Cellular retinoic acid-binding protein 1 (CRABP1), Sus scrofa

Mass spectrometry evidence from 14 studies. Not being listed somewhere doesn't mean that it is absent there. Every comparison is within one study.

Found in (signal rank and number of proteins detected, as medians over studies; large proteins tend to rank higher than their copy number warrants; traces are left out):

- airway leukocytes  no. 180 of 2400 (1 study)
- sperm  no. 400 of 1700 (1 study)
- artery  no. 450 of 2100 (1 study)
- lung  no. 600 of 2800 (2 studies, 440 to 760)
- endometrium  no. 910 of 5100 (1 study)
- lung lower lobe  no. 900 of 3200 (1 study)
- caudate nucleus  no. 1300 of 5100 (1 study)
- lung  no. 1200 of 4200 (2 studies, 220 to 2200)
- lung upper lobe  no. 1200 of 2900 (1 study)
- left atrium  no. 1600 of 5200 (1 study)
- liver  no. 1600 of 5600 (1 study)
- pancreatic ductal organoids  no. 2000 of 8300 (1 study)
- vocal fold  no. 1000 of 1600 (1 study)
- cerebral cortex  no. 2400 of 4600 (1 study)
- longissimus dorsi muscle  no. 2600 of 5100 (1 study)

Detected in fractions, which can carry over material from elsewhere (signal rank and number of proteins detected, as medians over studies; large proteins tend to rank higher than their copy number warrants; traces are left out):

- artery, decellularized extracellular matrix  no. 550 of 2400 (1 study)

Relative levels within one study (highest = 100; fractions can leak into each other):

- left atrium 100, right atrium 2, right ventricle 1, left ventricle 1

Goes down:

- born to hyperglycemic mothers vs born to normoglycemic mothers, in liver of 3-day-old wild-type piglets: 1.7× (n=9)

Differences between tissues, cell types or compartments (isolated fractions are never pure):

- left atrium vs left ventricle, in heart tissue biopsies of pigs: 69× higher (n=3)